## Protein abundance in untreated human KCNR neuroblastoma cells (1 to 272 of 8723)

KCNR (SMS-KCNR) is an established human neuroblastoma cell line. It was sampled without drug as the reference condition for experiments with selinexor, an inhibitor of the nuclear export protein XPO1.

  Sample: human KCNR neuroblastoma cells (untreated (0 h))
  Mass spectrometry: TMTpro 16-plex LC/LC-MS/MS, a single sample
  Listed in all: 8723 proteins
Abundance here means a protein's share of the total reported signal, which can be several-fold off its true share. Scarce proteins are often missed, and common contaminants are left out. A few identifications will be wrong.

Gene name,Accession,Protein,Amount (%)
H2BC21,Q16778,Histone H2B type 2-E,1
H2BC15,Q99877,Histone H2B type 1-N,1
H2BC19P,Q6DRA6,Putative histone H2B type 2-D,0.98
H3-3A,P84243,Histone H3.3,0.92
H1-2,P16403,Histone H1.2,0.75
H1-4,P10412,Histone H1.4,0.74
H1-3,P16402,Histone H1.3,0.72
PPIA,P62937,Peptidyl-prolyl cis-trans isomerase A,0.61
GAPDH,P04406,Glyceraldehyde-3-phosphate dehydrogenase,0.6
B2RXF3,B2RXF3,Peptidyl-prolyl cis-trans isomerase,0.59
H2BC1,Q96A08,Histone H2B type 1-A,0.59
H2BK1,A0A2R8Y619,Histone H2B type 2-K1,0.58
H2BC26,Q8N257,Histone H2B type 3-B,0.56
H2BC13,Q99880,Histone H2B type 1-L,0.56
H4C1,P62805,Histone H4,0.55
B4E335,B4E335,"cDNA FLJ52842, highly similar to Actin, cytoplasmic 1",0.5
ACTG1,K7EM38,"Actin, cytoplasmic 2",0.49
ENO1,P06733,Alpha-enolase,0.47
NME2,P22392,Nucleoside diphosphate kinase B,0.46
H2AX,P16104,Histone H2AX,0.46
H2AC4,P04908,Histone H2A type 1-B/E,0.46
RPS27A,P62979,Ubiquitin-ribosomal protein eS31 fusion protein,0.45
H1-5,P16401,Histone H1.5,0.44
TUBA1C,Q9BQE3,Tubulin alpha-1C chain,0.44
B7Z1K5,B7Z1K5,Tubulin alpha chain,0.44
TUBA1B,P68363,Tubulin alpha-1B chain,0.44
TUBA1A,Q71U36,Tubulin alpha-1A chain,0.44
NCL,P19338,Nucleolin,0.42
H1-1,Q02539,Histone H1.1,0.41
NME1,P15531,Nucleoside diphosphate kinase A,0.41
TUBA4A,P68366,Tubulin alpha-4A chain,0.41
H2AC21,Q8IUE6,Histone H2A type 2-B,0.4
A0A4D5RAB6,A0A4D5RAB6,Elongation factor 1-alpha 1,0.36
A0A4D5RAN2,A0A4D5RAN2,Tr-type G domain-containing protein,0.35
EEF1A1,A0A087WVQ9,Elongation factor 1-alpha 1,0.34
B4DNE0,B4DNE0,"cDNA FLJ52573, highly similar to Elongation factor 1-alpha 1",0.34
TUBB,P07437,Tubulin beta chain,0.34
EEF1A2,Q05639,Elongation factor 1-alpha 2,0.34
B3KML9,B3KML9,Delta-tubulin,0.34
A0A4D5RAC7,A0A4D5RAC7,Tr-type G domain-containing protein,0.34
HSPD1,P10809,"60 kDa heat shock protein, mitochondrial",0.33
TUBB2A,Q13885,Tubulin beta-2A chain,0.33
TUBB2B,Q9BVA1,Tubulin beta-2B chain,0.33
NPM1,P06748,Nucleophosmin,0.32
B4DW52,B4DW52,"cDNA FLJ55253, highly similar to Actin, cytoplasmic 1",0.32
PKM,P14618,Pyruvate kinase PKM,0.32
HSPE1,P61604,"10 kDa heat shock protein, mitochondrial",0.29
ACTBL2,Q562R1,Beta-actin-like protein 2,0.29
HSP90AB4P,Q58FF6,Putative heat shock protein HSP 90-beta 4,0.28
HSP90AA1,P07900,Heat shock protein HSP 90-alpha,0.28
HMGA1,P17096,High mobility group protein HMG-I/HMG-Y,0.27
HSP90AB1,P08238,Heat shock protein HSP 90-beta,0.27
ATP5F1A,P25705,"ATP synthase F(1) complex subunit alpha, mitochondrial",0.27
HNRNPU,Q00839,Heterogeneous nuclear ribonucleoprotein U,0.27
PGK1,P00558,Phosphoglycerate kinase 1,0.27
HSP90AB3P,Q58FF7,Putative heat shock protein HSP 90-beta-3,0.26
PFN1,P07737,Profilin-1,0.25
B4DJ43,B4DJ43,"cDNA FLJ53341, highly similar to Tubulin beta-4 chain",0.25
TUBB3,Q13509,Tubulin beta-3 chain,0.25
HNRNPA0,Q13151,Heterogeneous nuclear ribonucleoprotein A0,0.25
RPLP2,P05387,Large ribosomal subunit protein P2,0.25
TPI1,P60174,Triosephosphate isomerase,0.24
SET,Q01105,Protein SET,0.24
YWHAB,P31946,14-3-3 protein beta/alpha,0.24
H2AZ2,Q71UI9,Histone H2A.V,0.24
YWHAQ,P27348,14-3-3 protein theta,0.23
YWHAZ,P63104,14-3-3 protein zeta/delta,0.23
HSPA8,P11142,Heat shock cognate 71 kDa protein,0.23
YWHAG,P61981,14-3-3 protein gamma,0.23
PRDX1,Q06830,Peroxiredoxin-1,0.23
YWHAH,Q04917,14-3-3 protein eta,0.22
HNRNPK,P61978,Heterogeneous nuclear ribonucleoprotein K,0.22
RPL3,P39023,Large ribosomal subunit protein uL3,0.22
HNRNPA1,P09651,Heterogeneous nuclear ribonucleoprotein A1,0.22
FSCN1,Q16658,Fascin,0.21
MDH2,P40926,"Malate dehydrogenase, mitochondrial",0.21
RPS25,P62851,Small ribosomal subunit protein eS25,0.21
HNRNPA3,P51991,Heterogeneous nuclear ribonucleoprotein A3,0.21
RPS3A,P61247,Small ribosomal subunit protein eS1,0.21
HNRNPA2B1_26240343_390aa,HNRNPA2B1_26240343_390aa,,0.21
HNRNPA2B1,P22626,Heterogeneous nuclear ribonucleoproteins A2/B1,0.21
H1-10,Q92522,Histone H1.10,0.2
RAN,P62826,GTP-binding nuclear protein Ran,0.19
HNRNPM,P52272,Heterogeneous nuclear ribonucleoprotein M,0.19
NONO,Q15233,Non-POU domain-containing octamer-binding protein,0.18
B4DF70,B4DF70,"cDNA FLJ60461, highly similar to Peroxiredoxin-2",0.18
HNRNPA2B1_26240343_310aa,HNRNPA2B1_26240343_310aa,,0.18
GLO1,Q04760,Lactoylglutathione lyase,0.18
LDHA,P00338,L-lactate dehydrogenase A chain,0.18
B4DJI1,B4DJI1,L-lactate dehydrogenase,0.18
MACROH2A2,Q9P0M6,Core histone macro-H2A.2,0.17
HSPA9,P38646,"Stress-70 protein, mitochondrial",0.17
RPL13,P26373,Large ribosomal subunit protein eL13,0.17
PHB1,P35232,Prohibitin 1,0.17
MACROH2A1,O75367,Core histone macro-H2A.1,0.16
CFL2,Q9Y281,Cofilin-2,0.16
CFL1,P23528,Cofilin-1,0.16
YWHAE,P62258,14-3-3 protein epsilon,0.16
SHMT2,P34897,"Serine hydroxymethyltransferase, mitochondrial",0.15
SOD1,P00441,Superoxide dismutase [Cu-Zn],0.15
B4DJ63,B4DJ63,Serine hydroxymethyltransferase,0.15
EEF1G,P26641,Elongation factor 1-gamma,0.15
TXN,P10599,Thioredoxin,0.15
COX5A,P20674,"Cytochrome c oxidase subunit 5A, mitochondrial",0.15
LRRC59_48474749_331aa,LRRC59_48474749_331aa,,0.15
LRRC59,Q96AG4,Leucine-rich repeat-containing protein 59,0.15
ERBB3_56498455_416aa,ERBB3_56498455_416aa,,0.15
PA2G4,Q9UQ80,Proliferation-associated protein 2G4,0.15
PEBP1,P30086,Phosphatidylethanolamine-binding protein 1,0.15
TMSB10,P63313,Thymosin beta-10,0.15
SFPQ,P23246,"Splicing factor, proline- and glutamine-rich",0.15
TMSB4X,P62328,Thymosin beta-4,0.15
RPS16,P62249,Small ribosomal subunit protein uS9,0.15
HSPA2,P54652,Heat shock-related 70 kDa protein 2,0.15
SLC25A5,Q6NVC0,SLC25A5 protein,0.14
SNRPD2,P62316,Small nuclear ribonucleoprotein Sm D2,0.14
EEF2,P13639,Elongation factor 2,0.14
HSP90B1,P14625,Endoplasmin,0.14
AKR1B1,P15121,Aldo-keto reductase family 1 member B1,0.14
DPYSL5,Q9BPU6,Dihydropyrimidinase-related protein 5,0.14
RPL32,P62910,Large ribosomal subunit protein eL32,0.14
YWHAE_1264569_109aa,YWHAE_1264569_109aa,,0.14
SLC25A4,P12235,ADP/ATP translocase 1,0.13
EEF1B2,P24534,Elongation factor 1-beta,0.13
SSRP1,Q08945,FACT complex subunit SSRP1,0.13
RPL19,P84098,Large ribosomal subunit protein eL19,0.13
SNRPA,P09012,U1 small nuclear ribonucleoprotein A,0.13
SRSF5,Q13243,Serine/arginine-rich splicing factor 5,0.13
RBMX,P38159,"RNA-binding motif protein, X chromosome",0.13
GOT2,P00505,"Aspartate aminotransferase, mitochondrial",0.12
PHB2,Q99623,Prohibitin-2,0.12
RACK1,P63244,Small ribosomal subunit protein RACK1,0.12
H1-0,P07305,Histone H1.0,0.12
SNRPB2,P08579,U2 small nuclear ribonucleoprotein B'',0.12
RPS3,P23396,Small ribosomal subunit protein uS3,0.12
IGF2BP1,Q9NZI8,Insulin-like growth factor 2 mRNA-binding protein 1,0.12
LRPPRC,P42704,"Leucine-rich PPR motif-containing protein, mitochondrial",0.12
PPA1,Q15181,Inorganic pyrophosphatase,0.12
HSPA5,P11021,Endoplasmic reticulum chaperone BiP,0.12
ALDOC,P09972,Fructose-bisphosphate aldolase C,0.12
RPL28,P46779,Large ribosomal subunit protein eL28,0.12
PARP1,P09874,Poly [ADP-ribose] polymerase 1,0.12
RPS23,P62266,Small ribosomal subunit protein uS12,0.12
RPS11,P62280,Small ribosomal subunit protein uS17,0.11
TBCA,O75347,Tubulin-specific chaperone A,0.11
XRCC6,P12956,X-ray repair cross-complementing protein 6,0.11
CCT8,P50990,T-complex protein 1 subunit theta,0.11
TKT,P29401,Transketolase,0.11
RPL4,P36578,Large ribosomal subunit protein uL4,0.11
ALDOA,P04075,Fructose-bisphosphate aldolase A,0.11
HSPA1A,P0DMV8,Heat shock 70 kDa protein 1A,0.11
CS,O75390,"Citrate synthase, mitochondrial",0.11
GARS1,P41250,Glycine--tRNA ligase,0.11
RPSA,P08865,Small ribosomal subunit protein uS2,0.11
PRPF19,Q9UMS4,Pre-mRNA-processing factor 19,0.11
FKBP4,Q02790,Peptidyl-prolyl cis-trans isomerase FKBP4,0.11
LDHB,P07195,L-lactate dehydrogenase B chain,0.11
HSPA1L,P34931,Heat shock 70 kDa protein 1-like,0.11
RPS2,P15880,Small ribosomal subunit protein uS5,0.11
RPL6,Q02878,Large ribosomal subunit protein eL6,0.11
B4DNX1,B4DNX1,"cDNA FLJ53752, highly similar to Heat shock 70 kDa protein 1",0.1
CCT7,Q99832,T-complex protein 1 subunit eta,0.1
RPLP0,P05388,Large ribosomal subunit protein uL10,0.1
RPL27,P61353,Large ribosomal subunit protein eL27,0.1
P4HB,P07237,Protein disulfide-isomerase,0.1
B4DLN6,B4DLN6,"cDNA FLJ59033, highly similar to Protein disulfide-isomerase",0.1
FASN,P49327,Fatty acid synthase,0.1
LMNB1,P20700,Lamin-B1,0.1
PRDX3,P30048,"Thioredoxin-dependent peroxide reductase, mitochondrial",0.1
RPS4X,P62701,"Small ribosomal subunit protein eS4, X isoform",0.1
RPS13,P62277,Small ribosomal subunit protein uS15,0.099
PPIB,P23284,Peptidyl-prolyl cis-trans isomerase B,0.099
HNRNPC,P07910,Heterogeneous nuclear ribonucleoproteins C1/C2,0.096
RPL5,P46777,Large ribosomal subunit protein uL18,0.095
YARS1,P54577,"Tyrosine--tRNA ligase, cytoplasmic",0.095
DSTN,P60981,Destrin,0.095
RPL7,P18124,Large ribosomal subunit protein uL30,0.095
SLC25A31,Q9H0C2,ADP/ATP translocase 4,0.095
Q59GB4,Q59GB4,Dihydropyrimidinase-related protein 2,0.094
DPYSL2,A0A1C7CYX9,Dihydropyrimidinase-related protein 2,0.094
PPP1CA,P62136,Serine/threonine-protein phosphatase PP1-alpha catalytic subunit,0.094
RPS7,P62081,Small ribosomal subunit protein eS7,0.093
RAB1A,P62820,Ras-related protein Rab-1A,0.093
SND1,Q7KZF4,Staphylococcal nuclease domain-containing protein 1,0.093
SUMO2,P61956,Small ubiquitin-related modifier 2,0.093
ETFA,P13804,"Electron transfer flavoprotein subunit alpha, mitochondrial",0.092
RPS26,P62854,Small ribosomal subunit protein eS26,0.092
OLA1,Q9NTK5,Obg-like ATPase 1,0.092
KHDRBS1,Q07666,"KH domain-containing, RNA-binding, signal transduction-associated protein 1",0.09
Q86U75,Q86U75,Dihydropyrimidinase-related protein 2,0.09
BAZ1B,Q9UIG0,Tyrosine-protein kinase BAZ1B,0.09
RPL15,P61313,Large ribosomal subunit protein eL15,0.089
MATR3,A8MXP9,Matrin-3,0.088
SRSF4,Q08170,Serine/arginine-rich splicing factor 4,0.088
MSN,P26038,Moesin,0.087
PRKDC,P78527,DNA-dependent protein kinase catalytic subunit,0.086
INA,Q16352,Alpha-internexin,0.086
LMNB2,Q03252,Lamin-B2,0.085
RAB1B,Q9H0U4,Ras-related protein Rab-1B,0.085
ATP5PO,P48047,"ATP synthase peripheral stalk subunit OSCP, mitochondrial",0.084
MAP1B,P46821,Microtubule-associated protein 1B,0.084
DPYSL3,Q14195,Dihydropyrimidinase-related protein 3,0.084
SUMO3,P55854,Small ubiquitin-related modifier 3,0.084
RUVBL2,Q9Y230,RuvB-like 2,0.084
HSPA4,P34932,Heat shock 70 kDa protein 4,0.084
RPL7A,P62424,Large ribosomal subunit protein eL8,0.083
ALDH1A1,P00352,Aldehyde dehydrogenase 1A1,0.083
SRSF6,Q13247,Serine/arginine-rich splicing factor 6,0.081
H7C0C1,H7C0C1,"ATP synthase subunit O, mitochondrial",0.08
PSMA3,P25788,Proteasome subunit alpha type-3,0.08
ALDH2,P05091,"Aldehyde dehydrogenase, mitochondrial",0.08
UBE2V2,Q15819,Ubiquitin-conjugating enzyme E2 variant 2,0.08
HADHA,P40939,"Trifunctional enzyme subunit alpha, mitochondrial",0.08
ANP32A,P39687,Acidic leucine-rich nuclear phosphoprotein 32 family member A,0.079
RPL23,P62829,Large ribosomal subunit protein uL14,0.079
U2AF1,Q01081,Splicing factor U2AF 35 kDa subunit,0.078
DDX17,Q92841,Probable ATP-dependent RNA helicase DDX17,0.078
TUFM,P49411,"Elongation factor Tu, mitochondrial",0.078
RPL34,P49207,Large ribosomal subunit protein eL34,0.077
VARS1,P26640,Valine--tRNA ligase,0.076
TPM3,P06753,Tropomyosin alpha-3 chain,0.076
IARS1,P41252,"Isoleucine--tRNA ligase, cytoplasmic",0.076
RPL11,P62913,Large ribosomal subunit protein uL5,0.076
ANP32B,Q92688,Acidic leucine-rich nuclear phosphoprotein 32 family member B,0.075
AHCY,P23526,Adenosylhomocysteinase,0.075
UCHL1,P09936,Ubiquitin carboxyl-terminal hydrolase isozyme L1,0.075
GART,P22102,Trifunctional purine biosynthetic protein adenosine-3,0.075
TOMM70,O94826,Mitochondrial import receptor subunit TOM70,0.075
PHGDH,O43175,D-3-phosphoglycerate dehydrogenase,0.075
ILF3,Q12906,Interleukin enhancer-binding factor 3,0.075
HSP90AA2P,Q14568,Heat shock protein HSP 90-alpha A2,0.074
RPL13A,P40429,Large ribosomal subunit protein uL13,0.074
BCAP31,P51572,B-cell receptor-associated protein 31,0.074
HSPE1-MOB4,S4R3N1,"10 kDa heat shock protein, mitochondrial",0.073
B4DMJ5,B4DMJ5,"cDNA FLJ53012, highly similar to Tubulin beta-7 chain",0.073
PSMA7,O14818,Proteasome subunit alpha type-7,0.073
CLTC,Q00610,Clathrin heavy chain 1,0.073
RPS28,P62857,Small ribosomal subunit protein eS28,0.073
RPS19,P39019,Small ribosomal subunit protein eS19,0.072
ELAVL4,P26378,ELAV-like protein 4,0.072
VCP,P55072,Transitional endoplasmic reticulum ATPase,0.072
ATP5PD,O75947,"ATP synthase peripheral stalk subunit d, mitochondrial",0.072
RBMXL1,Q96E39,"RNA binding motif protein, X-linked-like-1",0.071
NOLC1,Q14978,Nucleolar and coiled-body phosphoprotein 1,0.071
ELAVL2,Q12926,ELAV-like protein 2,0.071
RPL35A,P18077,Large ribosomal subunit protein eL33,0.071
RAB7A,P51149,Ras-related protein Rab-7a,0.07
MYH10,P35580,Myosin-10,0.07
ATP5F1B,P06576,"ATP synthase F(1) complex subunit beta, mitochondrial",0.07
RPL12,P30050,Large ribosomal subunit protein uL11,0.07
PCBP1,Q15365,Poly(rC)-binding protein 1,0.07
ELAVL3,Q14576,ELAV-like protein 3,0.069
HMGN2,P05204,Non-histone chromosomal protein HMG-17,0.069
VDAC2,P45880,Non-selective voltage-gated ion channel VDAC2,0.069
V9HVW7,V9HVW7,Prothymosin alpha,0.069
TPM2,P07951,Tropomyosin beta chain,0.068
ANXA6,P08133,Annexin A6,0.068
HINT1,P49773,Adenosine 5'-monophosphoramidase HINT1,0.068
DARS1,P14868,"Aspartate--tRNA ligase, cytoplasmic",0.068
HSPA6,P17066,Heat shock 70 kDa protein 6,0.067
PDHA1,P08559,"Pyruvate dehydrogenase E1 component subunit alpha, somatic form, mitochondrial",0.067
FH,P07954,"Fumarate hydratase, mitochondrial",0.067
PPP2R1A,P30153,Serine/threonine-protein phosphatase 2A 65 kDa regulatory subunit A alpha isoform,0.066
PTMA,P06454,Prothymosin alpha,0.066
TRIM28,Q13263,Transcription intermediary factor 1-beta,0.065
RPS9,P46781,Small ribosomal subunit protein uS4,0.065
CAPZB,P47756,F-actin-capping protein subunit beta,0.065
MAP1LC3A,Q9H492,Microtubule-associated protein 1 light chain 3 alpha,0.064
ALDH1B1,P30837,"Aldehyde dehydrogenase X, mitochondrial",0.064
RAB11B,Q15907,Ras-related protein Rab-11B,0.063
STMN2,Q93045,Stathmin-2,0.063
CALR,P27797,Calreticulin,0.063

Histones dominate the top, with linker histones H1.2, H1.4 and H1.3 ranked above GAPDH and actin, while nucleolin and nucleophosmin reflect active ribosome biogenesis.